**Tc00.1047053506167.40, Proteasome subunit alpha type in Trypanosoma cruzi [Q4D5X3]**

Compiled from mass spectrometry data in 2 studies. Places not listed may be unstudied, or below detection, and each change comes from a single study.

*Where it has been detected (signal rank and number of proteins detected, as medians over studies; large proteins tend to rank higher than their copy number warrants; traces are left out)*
epimastigotes: rank 480 of 7500 (1 study)
cultured cells: rank 370 of 1900 (1 study)
amastigotes: rank 630 of 4700 (1 study)
trypomastigotes: rank 540 of 3400 (1 study)
cultured cells: rank 490 of 1900 (1 study)